Protein composition of well-watered EA2024 maize leaves after RuBisCO depletion [1-348 of 2091]

Leaves of the maize inbred EA2024 were harvested from well-watered plants about 25 days after sowing, grown in a controlled chamber. Soluble proteins were extracted and depleted of RuBisCO before label-free mass spectrometry. EA2024 is a drought-tolerant inbred that is susceptible to stalk lodging.

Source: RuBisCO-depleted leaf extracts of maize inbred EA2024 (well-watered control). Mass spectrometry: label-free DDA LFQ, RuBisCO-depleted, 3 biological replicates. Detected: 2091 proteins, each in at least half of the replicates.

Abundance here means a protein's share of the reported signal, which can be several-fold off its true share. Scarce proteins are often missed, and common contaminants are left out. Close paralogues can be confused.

Phosphoenolpyruvate carboxylase 1 (PEP1): 5.2%; Oxygen evolving complex 33kDa subunit (ZEAMMB73_Zm00001d036535): 4%; Pyruvate orthophosphate dikinase1 (ZEAMMB73_Zm00001d038163): 2.8%; ATP synthase subunit beta, chloroplastic (atpB): 2.2%; Phosphoglycerate kinase (ZEAMMB73_Zm00001d038579): 2.2%; Oxygen-evolving enhancer protein 3-1, chloroplastic (PSBQ1): 2%; Glyceraldehyde-3-phosphate dehydrogenase (LOC542290): 1.8%; ATP synthase subunit alpha, chloroplastic (atpA): 1.6%; Glyceraldehyde-3-phosphate dehydrogenase A, chloroplastic (GAPA): 1.4%; Transketolase, chloroplastic (ZEAMMB73_Zm00001d045451): 1.3%; Glyceraldehyde-3-phosphate dehydrogenase (ZEAMMB73_Zm00001d049641): 1.3%; Soluble inorganic pyrophosphatase 6 chloroplastic (LOC100272927): 1.2%; Elongation factor 1-alpha (ZEAMMB73_Zm00001d037873): 1.2%.
Chlorophyll a-b binding protein, chloroplastic (B6SZT9): 1.1%; Ribulose bisphosphate carboxylase/oxygenase activase, chloroplastic (RCA1): 1%; Ribulose bisphosphate carboxylase large chain (rbcL): 0.96%; Oxygen-evolving enhancer protein 2-1 chloroplastic (LOC107648855): 0.91%; Fructose-bisphosphate aldolase (LOC100273196): 0.86%; Photosystem I reaction center subunit II (ZEAMMB73_Zm00001d034543): 0.8%; Phosphoglycerate kinase (LOC100274579): 0.75%; 5-methyltetrahydropteroyltriglutamate--homocysteine methyltransferase 1 (C0P5Y3): 0.72%; Carbonic anhydrase1 (ZEAMMB73_Zm00001d044099): 0.71%; Actin-7 (B4F989): 0.69%; Photosystem I reaction center subunit IV A (LOC100283327): 0.67%; Oxygen-evolving enhancer protein 2-1 chloroplastic (ZEAMMB73_Zm00001d018779): 0.66%; 4-hydroxy-7-methoxy-3-oxo-3,4-dihydro-2H-1,4-benzoxazin-2-yl glucoside beta-D-glucosidase 2, chloroplastic (GLU2): 0.58%.
Photosystem I reaction center subunit N (LOC103640891): 0.57%; Malic enzyme (A0A1X7YHV0): 0.56%; Malate dehydrogenase [NADP], chloroplastic (ZEAMMB73_Zm00001d031899): 0.55%; Plastocyanin (LOC103629356): 0.54%; Chlorophyll a-b binding protein, chloroplastic (LOC542320): 0.52%; Adenylate kinase1 (ZEAMMB73_Zm00001d035034): 0.51%; Triosephosphate isomerase (LOC100191222): 0.51%; ATP synthase subunit beta (A0A1D6NFC1): 0.48%; Ferredoxin--NADP reductase, chloroplastic (L-FNRII): 0.45%; Photosystem II CP47 reaction center protein (psbB): 0.45%; CP12-1 (ZEAMMB73_Zm00001d044925): 0.43%; DREPP4 protein (B4FAQ9): 0.43%; Elongation factor Tu (LOC100283194): 0.43%.
Oxygen-evolving enhancer protein 1-1 chloroplastic (ZEAMMB73_Zm00001d014564): 0.42%; UTP--glucose-1-phosphate uridylyltransferase (B4FAD9): 0.42%; Glycolate oxidase1 (ZEAMMB73_Zm00001d018810): 0.41%; Heat shock protein 70 (A0A1D6KE29): 0.41%; Photosystem I P700 chlorophyll a apoprotein A2 (psaB): 0.4%; Ferredoxin--NADP reductase, chloroplastic (LOC100282643): 0.4%; Glyceraldehyde-3-phosphate dehydrogenase 2, cytosolic (GAPC2): 0.39%; Superoxide dismutase (LOC100136885): 0.38%; Chlorophyll a-b binding protein, chloroplastic (LOC542530): 0.38%; Sedoheptulose-17-bisphosphatase chloroplastic (ZEAMMB73_Zm00001d042840): 0.37%; Phosphoenolpyruvate carboxykinase (ATP) (Q9SLZ0): 0.37%; Thioredoxin M-type, chloroplastic (TRM1): 0.37%; Photosystem I reaction center subunit III (B6SRI3): 0.36%.
Chlorophyll a-b binding protein, chloroplastic (ZEAMMB73_Zm00001d046786): 0.36%; Malate dehydrogenase, cytoplasmic (MDHC_0): 0.36%; Ribulose bisphosphate carboxylase small subunit, chloroplastic (RBCS): 0.35%; Sucrose synthase 2 (SUS1): 0.34%; Photosystem II CP43 reaction center protein (psbC): 0.34%; Peroxiredoxin-5 (ZEAMMB73_Zm00001d046682): 0.33%; Photosystem I reaction center subunit IV A (ZEAMMB73_Zm00001d019518): 0.32%; Heat shock 70 kDa protein 6 chloroplastic (ZEAMMB73_Zm00001d041119): 0.32%; Chlorophyll a-b binding protein, chloroplastic (LOC100284001): 0.32%; APx1-Cytosolic Ascorbate Peroxidase (POD1): 0.32%; Phosphoribulokinase (LOC100282845): 0.31%; Fructose-bisphosphate aldolase, cytoplasmic isozyme (P08440): 0.31%; Fructose-1,6-bisphosphatase (ZEAMMB73_Zm00001d028562): 0.31%.
S-adenosylmethionine synthase (LOC100279822): 0.31%; Enolase 1 (ZEAMMB73_Zm00001d045431): 0.31%; Photosystem II D2 protein (psbD): 0.3%; Chaperonin 60 subunit beta 2 chloroplastic (C0P530): 0.3%; Peptidyl-prolyl cis-trans isomerase (CYP): 0.3%; Photosystem I P700 chlorophyll a apoprotein A1 (psaA): 0.29%; Chlorophyll a-b binding protein, chloroplastic (Lhcb4*1): 0.29%; Elongation factor 2 (LOS1_1): 0.28%; Aspartate aminotransferase chloroplastic (ZEAMMB73_Zm00001d018386): 0.28%; Uncharacterized protein (A0A1X7YIM9): 0.28%; Peroxidase (LOC100273479): 0.28%; ATP synthase subunit alpha (atp1-a2): 0.27%; Herbicide safener binding protein (SBP1): 0.27%.
Caffeic acid 3-O-methyltransferase (COMT): 0.27%; Peroxiredoxin Q chloroplastic (LOC100283690): 0.26%; Phenylalanine ammonia-lyase (B8A046): 0.25%; Chaperone protein ClpC1 chloroplastic (C0PFV4): 0.25%; FAD/NAD(P)-binding oxidoreductase (B4FRC8): 0.25%; Cytochrome b6-f complex iron-sulfur subunit (LOC100273354): 0.25%; Nodulin-related protein 1 (LOC100278648): 0.23%; Putative ribose-5-phosphate isomerase 3 chloroplastic (ZEAMMB73_Zm00001d018936): 0.23%; Germin-like protein1 (glp1): 0.23%; 23-bisphosphoglycerate-independent phosphoglycerate mutase 1 (C0HHU2): 0.23%; Chlorophyll a-b binding protein, chloroplastic (LOC542321): 0.22%; Photosystem I iron-sulfur center (psaC): 0.22%; Hsp20/alpha crystallin family protein (ZEAMMB73_Zm00001d030346): 0.22%.
Photosystem II subunit PsbS1 (LOC542126): 0.22%; Triosephosphate isomerase, cytosolic (ZEAMMB73_Zm00001d039865): 0.22%; Malate dehydrogenase (LOC100274264): 0.21%; Eucaryotic initiation factor4 (ZEAMMB73_Zm00001d014673): 0.21%; Fructokinase-2 (FRK2): 0.2%; Peptidyl-prolyl cis-trans isomerase (ZEAMMB73_Zm00001d035761): 0.2%; Adenosylhomocysteinase (C0PHR4): 0.2%; Photosystem II protein D1 (psbA): 0.2%; ATP synthase subunit gamma, chloroplastic (ZEAMMB73_Zm00001d021620): 0.2%; NADPH-protochlorophyllide oxidoreductase (LOC100381341): 0.19%; 2-Cys peroxiredoxin BAS1 chloroplastic (LOC100217217): 0.19%; Leucine aminopeptidase 2 chloroplastic (ZEAMMB73_Zm00001d018370): 0.19%; Peroxiredoxin-2B (LOC100283392): 0.18%.
Cytochrome f (petA): 0.18%; Remorin family protein (B4G1B0): 0.18%; Phosphoglucomutase, cytoplasmic 1 (ZEAMMB73_Zm00001d013428): 0.18%; 20 kDa chaperonin chloroplastic (B4F848): 0.17%; Chlorophyll a-b binding protein, chloroplastic (B6TKL9): 0.17%; Glutamate-1-semialdehyde 21-aminomutase 2 chloroplastic (ZEAMMB73_Zm00001d038547): 0.17%; Natterin-4 (LOC100194135): 0.17%; Glutathione S-transferase 3 (GST3): 0.17%; Photosystem I reaction center subunit N, chloroplastic (PSAN): 0.16%, detected in 2 of 3; Abscisic acid stress ripening2 (B4G0Q9): 0.16%; Chaperonin (B6T8U7): 0.16%; 14-3-3-like protein GF14-12 (GRF2): 0.16%; Tubulin beta-6 chain (TUBB6): 0.16%.
Catalase isozyme 3 (CAT3): 0.16%; Heat shock 70 kDa protein 6 chloroplastic (ZEAMMB73_Zm00001d033591): 0.16%; EF-hand domain-containing protein (ZEAMMB73_Zm00001d022546): 0.15%; Protein RETICULATA-RELATED 4 chloroplastic (ZEAMMB73_Zm00001d042050): 0.15%; Thylakoid lumenal 17.4 kDa protein chloroplastic (LOC100194054): 0.15%; Glyceraldehyde-3-phosphate dehydrogenase 3, cytosolic (GAPC3): 0.15%; Abscisic acid stress ripening1 (LOC542304): 0.15%; Nucleoside diphosphate kinase (C0HHC4): 0.15%; Protein plastid transcriptionally active 16 chloroplastic (LOC100383193): 0.14%; Peptidyl-prolyl cis-trans isomerase (CYP38): 0.14%; Cysteine synthase (B4FR08): 0.14%; ADP-ribosylation factor 1 (B4FMJ0): 0.14%; Ribulose bisphosphate carboxylase small chain (ZEAMMB73_Zm00001d004894): 0.14%.
Chlorophyll a-b binding protein, chloroplastic (LOC100274453): 0.14%; Photosystem II repair protein PSB27-H1 chloroplastic (LOC100282043): 0.14%; Chlorophyll a-b binding protein, chloroplastic (LOC100281791): 0.14%; Enolase 2 (ENO2): 0.14%; Chlorophyll a-b binding protein, chloroplastic (ZEAMMB73_Zm00001d021784): 0.14%; dTDP-glucose dehydratase homolog csu219 (B4FAG0): 0.13%; Tubulin alpha-2 chain (TUBA2/TUBA1): 0.13%; Aconitate hydratase (ZEAMMB73_Zm00001d024952): 0.13%; Ribosome-recycling factor chloroplastic (ZEAMMB73_Zm00001d049694): 0.13%; Brain acid soluble protein 1 (B6TRL2): 0.13%; Dehydroascorbate reductase like1 (B4FT31): 0.13%; Superoxide dismutase [Cu-Zn] 2 (SODCC.1): 0.13%; Ferredoxin (LOC103653165): 0.13%.
Probable UDP-arabinopyranose mutase 1 (UPTG): 0.12%; Elongation factor G, chloroplastic (LOC103641883): 0.12%; Glutathione S-transferase 6 (GSTF8_3): 0.12%; Serine hydroxymethyltransferase (ZEAMMB73_Zm00001d049234): 0.12%; GTP-binding nuclear protein (B4G1P4): 0.12%; Monodehydroascorbate reductase homolog1 (LOC100501585): 0.12%; Translationally-controlled tumor protein homolog (TCTP): 0.12%; Glutathione transferase11 (LOC541829): 0.12%; Macrophage migration inhibitory factor (B4FX16): 0.11%; Succinate--CoA ligase (B6TS21): 0.11%; DIMBOA UDP-glucosyltransferase BX9 (BX9): 0.11%; Photosystem II reaction center protein H (psbH): 0.11%; Adenosine kinase 2 (ZEAMMB73_Zm00001d017271): 0.11%.
Glutathione S-transferase GST 13 (LOC541831): 0.11%; Small ribosomal subunit protein eS8 (RPS8): 0.11%; ATP synthase chloroplast subunit1 (ZEAMMB73_Zm00001d018069): 0.11%; ATP synthase B chain (ZEAMMB73_Zm00001d047789): 0.11%; Protein disulfide-isomerase (PDI): 0.11%; Glutathione S-transferase 1 (ZEAMMB73_Zm00001d012675): 0.11%; Thylakoid lumenal 29 kDa protein chloroplastic (B4FS17): 0.1%; 60S ribosomal protein L4-1 (ZEAMMB73_Zm00001d007824): 0.1%; UDP-glucose 6-dehydrogenase (LOC100279549): 0.1%; 40S ribosomal protein S18 (A0A1D6GFP8): 0.1%; DREPP2 protein (LOC100283627): 0.1%; 5-methyltetrahydropteroyltriglutamate--homocysteine methyltransferase (B6UF55): 0.1%; Photosystem II1 (LOC103629543): 0.099%.
Aquaporin PIP2-1 (PIP2-1): 0.098%; Aldolase-type TIM barrel family protein (ZEAMMB73_Zm00001d042282): 0.097%; Aconitate hydratase (A0A1D6PUL7): 0.095%; Glutamine synthetase root isozyme 4 (GLN5): 0.095%; 6-phosphogluconate dehydrogenase, decarboxylating (LOC541699): 0.094%; Chloroplast stem-loop binding protein of 41 kDa b chloroplastic (ZEAMMB73_Zm00001d035212): 0.094%; Glutathione S-transferase L2 chloroplastic (ZEAMMB73_Zm00001d028692): 0.091%; Polyamine oxidase 1 (MPAO1): 0.091%; 40S ribosomal protein S4 (ZEAMMB73_Zm00001d034790): 0.09%; Elongation factor Tu (LOC100284040): 0.09%; 40S ribosomal protein S2 (LOC100283974): 0.089%; Clathrin heavy chain (ZEAMMB73_Zm00001d044614): 0.089%; NAD(P)-linked oxidoreductase superfamily protein (B4FZN2): 0.088%.
Uncharacterized protein (ZEAMMB73_Zm00001d034705): 0.087%; 60S ribosomal protein L9-1 (ZEAMMB73_Zm00001d035901): 0.087%; NADPH-protochlorophyllide oxidoreductase (pcr1): 0.087%; ATP-dependent zinc metalloprotease FTSH 5 chloroplastic (ZEAMMB73_Zm00001d036371): 0.086%; HSP protein (HSP90-2): 0.085%; Metacaspase type II (ZEAMMB73_Zm00001d010672): 0.085%; NAD(P)-binding Rossmann-fold superfamily protein (LOC100194029): 0.085%; Thioredoxin F2 chloroplastic (ZEAMMB73_Zm00001d010871): 0.085%; Ascorbate peroxidase2 (B4G031): 0.084%; Glucose-1-phosphate adenylyltransferase (A5GZ73): 0.084%; Photosystem I reaction center subunit VI, chloroplastic (PSAH): 0.084%; Heat shock 70 kDa protein (A0A1D6GMN6): 0.083%; Fructose-bisphosphate aldolase 7 cytosolic (A0A1D6P3C9): 0.083%.
Cysteine protease 1 (C4J639): 0.082%; Isocitrate dehydrogenase (ZEAMMB73_Zm00001d011487): 0.082%; 40S ribosomal protein S3-1 (K7TT73): 0.082%; Non-specific lipid transfer protein-like 1 (A0A1D6K4M8): 0.081%; Acyl-CoA-binding protein1 (ZEAMMB73_Zm00001d024518): 0.081%; Putative ubiquitin family protein (B6SHW9): 0.08%; Ribosomal protein (LOC100283907): 0.079%; NAD(P)H dehydrogenase (Quinone) FQR1 (ZEAMMB73_Zm00001d012607): 0.079%; Glyoxylase1 (ZEAMMB73_Zm00001d024245): 0.078%; Eukaryotic translation initiation factor 5A (TIF5A): 0.077%; Dihydrolipoyl dehydrogenase (A0A1D6MSE3): 0.076%; Glutathione peroxidase (LOC100273297): 0.076%; Vegetative storage protein 2 (ZEAMMB73_Zm00001d037681): 0.075%.
50S ribosomal protein L6 chloroplastic (B6T4J1): 0.074%; Peptidylprolyl isomerase (ZEAMMB73_Zm00001d031696): 0.074%; Natterin-4 (ZEAMMB73_Zm00001d004342): 0.074%; Phosphoglucomutase chloroplastic (ZEAMMB73_Zm00001d044211): 0.074%; Carbonic anhydrase (ZEAMMB73_Zm00001d044096): 0.073%; Glucose-6-phosphate isomerase, cytosolic (PHI1): 0.073%; 50S ribosomal protein L12-1 (LOC100277261): 0.073%; Non-specific lipid-transfer protein (ZEAMMB73_Zm00001d044686): 0.072%; Superoxide dismutase [Cu-Zn] 4AP (SODCC.2/SODCC.3): 0.072%; Hydroxyproline-rich glycoprotein family protein (ZEAMMB73_Zm00001d028998): 0.071%; Peptidylprolyl isomerase (ZEAMMB73_Zm00001d046940): 0.07%; Nucleoside diphosphate kinase 1 (ndpk1): 0.07%; Alpha-mannosidase (A0A1D6F5U0): 0.07%.
NADP-dependent malic enzyme, chloroplastic (MOD1): 0.07%; Chloroplast oxygen-evolving complex/thylakoid lumenal 25.6kDa protein (LOC100281199): 0.069%; Ketol-acid reductoisomerase (ZEAMMB73_Zm00001d009638): 0.069%; Profilin-5 (PRO5/PRO4): 0.069%; Glycine cleavage system H protein (ZEAMMB73_Zm00001d023699): 0.069%; Thylakoid lumenal 19 kDa protein (LOC100282049): 0.069%; Fructose-16-bisphosphatase cytosolic (ZEAMMB73_Zm00001d042727): 0.068%; Aspartyl protease AED3 (LOC100192462): 0.068%; Polyadenylate-binding protein (ZEAMMB73_Zm00001d005276): 0.068%; Photosystem II 10 kDa polypeptide (ZEAMMB73_Zm00001d049387): 0.068%; Peroxidase (ZEAMMB73_Zm00001d016185): 0.068%; HB transcription factor (K7VAE7): 0.067%; Glyceraldehyde-3-phosphate dehydrogenase A (A0A1D6IJ76): 0.067%.
Porphobilinogen deaminase chloroplastic (ZEAMMB73_Zm00001d015366): 0.067%; Harpin binding protein 1 (HrBP1): 0.067%; Plastid-lipid-associated protein 2 (LOC100284078): 0.066%; Thylakoid lumenal 16.5 kDa protein chloroplastic (LOC100283751): 0.066%; Cytochrome b559 subunit alpha (psbE): 0.065%; Histone H2B (ZEAMMB73_Zm00001d007084): 0.065%; Cysteine synthase (P80608): 0.065%; Phosphoserine aminotransferase (LOC100284817): 0.065%; Quinone oxidoreductase-like protein At1g23740 (LOC100284837): 0.065%; Superoxide dismutase [Mn] 3.1, mitochondrial (SODA.4/SODA.1/SODA.2): 0.065%; 6-phosphogluconolactonase (LOC100285843): 0.065%; RNA binding (RRM/RBD/RNP motifs) family protein (A0A1D6NP54): 0.064%; Filamentation temperature-sensitive H 2A isoform 1 (ZEAMMB73_Zm00001d046971): 0.064%.
Cysteine proteinase 2 (CCP2): 0.063%; 40S ribosomal protein S14 (B4FBS3): 0.063%; V-type proton ATPase catalytic subunit A (P49087): 0.063%; Ferredoxin--NADP reductase, chloroplastic (L-FNRI): 0.062%; Malate dehydrogenase (ZEAMMB73_Zm00001d014030): 0.062%; RuBisCO large subunit-binding protein subunit alpha (RUBA_0): 0.062%; Ferredoxin-1, chloroplastic (FDX1): 0.062%; GDSL esterase/lipase (LOC100191178): 0.061%; Glucose-1-phosphate adenylyltransferase (GLGS): 0.061%; Citrate synthase (ZEAMMB73_Zm00001d053684): 0.061%; 40S ribosomal protein S13-1 (ZEAMMB73_Zm00001d035094): 0.06%; Patellin-1 (LOC100284590): 0.06%; ATP-dependent Clp protease proteolytic subunit (ZEAMMB73_Zm00001d017330): 0.059%.
NAD(P)-binding Rossmann-fold superfamily protein (K7U6M0): 0.059%; Triose phosphate/phosphate translocator, chloroplastic (TPT): 0.059%; Chlorophyll a-b binding protein, chloroplastic (Lhcb5-1): 0.059%; Beta-amylase (BMY1): 0.058%; Malate dehydrogenase (ZEAMMB73_Zm00001d034241): 0.058%; Calcium sensing receptor, chloroplastic (ZEAMMB73_Zm00001d051746): 0.058%; Aminoaldehyde dehydrogenase 1a (AMADH1A): 0.058%; Peroxidase (LOC100217011): 0.058%; 14-3-3-like protein (LOC103643291): 0.058%; Photosystem I reaction center subunit XI chloroplastic (ZEAMMB73_Zm00001d008706): 0.057%; Thioredoxin (ZEAMMB73_Zm00001d019034): 0.057%; Rhodanese-like domain-containing protein 4 chloroplastic (LOC100192599): 0.057%; Cortical cell-delineating protein (ZmGR1b): 0.056%.
Copper transport protein CCH (ZEAMMB73_Zm00001d016691): 0.056%; Peptidyl-prolyl cis-trans isomerase (LOC100282887): 0.056%; 2,3-bisphosphoglycerate-independent phosphoglycerate mutase (P30792): 0.055%; NAD(P)H-quinone oxidoreductase subunit S chloroplastic (LOC100276340): 0.055%; Actin-depolymerizing factor 3 (ADF3): 0.055%; Glutathione S-transferase L2 chloroplastic (ZEAMMB73_Zm00001d047765): 0.055%; ATP synthase subunit b, chloroplastic (atpF): 0.055%; Plastid-specific 30S ribosomal protein 2 (LOC100282980): 0.054%; 40S ribosomal protein S25-2 (ZEAMMB73_Zm00001d031939): 0.054%; 40S ribosomal protein S9-2 (LOC100282862): 0.053%; NAD-dependent epimerase/dehydratase (At2g37660_0): 0.053%; Mg-protoporphyrin IX chelatase (B4FZP0): 0.053%; Pentatricopeptide repeat-containing protein mitochondrial (ZEAMMB73_Zm00001d034865): 0.053%.
3-isopropylmalate dehydrogenase (B6THR9): 0.053%; Elongation factor 1-alpha (B6UHJ4): 0.053%; Aminopeptidase (ZEAMMB73_Zm00001d016373): 0.052%; Cold shock protein 2 (LOC100857032): 0.052%; Lipid transfer protein (LOC100191531): 0.052%; Nucleoid-associated protein chloroplastic (C0P5M6): 0.052%; Membrane-associated protein VIPP1 chloroplastic (A0A1D6N4Z9): 0.052%; GDP-mannose 35-epimerase (LOC100192102): 0.052%; 40S ribosomal protein S15a-1 (B6TJ93): 0.051%; Actin-7 (LOC100283878): 0.051%; 40S ribosomal protein S3a (B4FAV3): 0.051%; Reactive Intermediate Deaminase A chloroplastic (B4FQQ1): 0.051%; Arginine decarboxylase (LOC100193626): 0.051%.
Thioredoxin M-type (LOC100284385): 0.051%; Elongation factor Ts, mitochondrial (A0A1D6F3N9): 0.051%; LL-diaminopimelate aminotransferase chloroplastic (C0PB44): 0.05%; Cytochrome b6 (petB): 0.05%; Glutamine synthetase, chloroplastic (GLN2): 0.05%; Chaperonin (B6SLX1): 0.05%; NADP-dependent glyceraldehyde-3-phosphate dehydrogenase (GPN1): 0.05%; Chlorophyll a-b binding protein 48, chloroplastic (CAB48): 0.05%; Enoyl-[acyl-carrier-protein] reductase (A0A1D6I134): 0.048%; Temperature-induced lipocalin-1 (TIL-1): 0.048%; Beta-propeller domain of methanol dehydrogenase type (LOC100285398): 0.048%; Photosystem I reaction center subunit V chloroplastic (LOC100284847): 0.048%; Monodehydroascorbate reductase 5 mitochondrial (A0A1D6J0S0): 0.048%.
Peroxidase (B6THU9): 0.048%; Chlorophyll a-b binding protein, chloroplastic (LOC100273752): 0.048%; DUF642 domain-containing protein (A0A1D6L8I1): 0.048%; Glycine-rich RNA-binding protein 2 (ZEAMMB73_Zm00001d031168): 0.048%; Chloroplast-localized Ptr ToxA-binding protein1 (B4FEK7): 0.048%; 40S ribosomal protein S19-3 (LOC103639054): 0.048%; 40S ribosomal protein S7 (RPS7_2): 0.048%; Dirigent protein (LOC100274585): 0.047%; 60S ribosomal protein L7-2 (B4F8K1): 0.047%; Plasma membrane-associated cation-binding protein 1 (LOC100273295): 0.047%; Isocitrate dehydrogenase (ZEAMMB73_Zm00001d003083): 0.047%; 40S ribosomal protein SA (K7VGZ6): 0.047%; Eukaryotic aspartyl protease family protein (LOC100191400): 0.047%.
Legumin-like protein (cl2-1): 0.047%; 40S ribosomal protein S5 (ZEAMMB73_Zm00001d008387): 0.046%; 40S ribosomal protein S6 (rps6-1): 0.046%; Ribulose-phosphate 3-epimerase (B4FRQ1): 0.046%; Vacuolar ATP synthase subunit B isoform 1 (B6UHI4): 0.046%; Cystathionine beta synthase domain protein1 (adh1F): 0.046%; ATP synthase epsilon chain, chloroplastic (atpE): 0.046%; 60S ribosomal protein L13a-1 (ZEAMMB73_Zm00001d034059): 0.046%; Hyaluronan / mRNA binding family (B4FR90): 0.045%; Bowman-birk inhibitor1 (ZEAMMB73_Zm00001d042867): 0.045%; Lipoxygenase (LOX10): 0.045%; Adenylate kinase 4 (C0PM74): 0.045%; Isocitrate dehydrogenase (C0PD27): 0.044%.
Ketol-acid reductoisomerase (LOC100193695): 0.044%; D-3-phosphoglycerate dehydrogenase 2 chloroplastic (ZEAMMB73_Zm00001d032114): 0.044%; 40S ribosomal protein S16-3 (LOC100194265): 0.044%; Peptide methionine sulfoxide reductase (LOC100285733): 0.044%; Double Clp-N motif-containing P-loop nucleoside triphosphate hydrolase superfamily protein (K7TSX2): 0.043%; DPP6 N-terminal domain-like protein (LOC103625729): 0.043%; DUF7148 domain-containing protein (ZEAMMB73_Zm00001d012287): 0.043%; Heat shock 70 kDa protein 3 (B7ZZ42): 0.042%; Histone H4.3 (H4/H4C7): 0.042%; SHSP domain-containing protein (LOC100193370): 0.042%.

Phosphoenolpyruvate carboxylase and pyruvate orthophosphate dikinase rank near the top, as expected in the leaf of a C4 grass. They sit alongside photosystem II oxygen-evolving proteins, chloroplast ATP synthase and Calvin cycle enzymes. Some RuBisCO large subunit, light-harvesting complex and photosystem core subunits remain detectable despite depletion, and their levels here may partly reflect how completely RuBisCO and membranes were removed.